yoaA (ATP-dependent DNA helicase YoaA) in Escherichia coli

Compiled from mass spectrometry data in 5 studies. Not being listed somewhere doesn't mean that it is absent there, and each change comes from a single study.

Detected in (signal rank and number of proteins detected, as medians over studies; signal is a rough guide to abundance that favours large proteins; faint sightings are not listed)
• cultured cells — no. 1400 of 2100 (3 studies, 1100 to 1700)
• biofilm — no. 1700 of 2500 (1 study)

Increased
• lon E240K suppressor vs rnpA49 parent, both at 40 C, in Escherichia coli K-12 MG1655 cultures: 2.2x (n=2)
• 5x rnpA49 amplification vs rnpA49 parent, both at 30 C, in Escherichia coli K-12 MG1655 cultures: 1.3x (n=2)
• 5x rnpA49 amplification vs rnpA49 parent, both at 40 C, in Escherichia coli K-12 MG1655 cultures: 1.9x (n=2)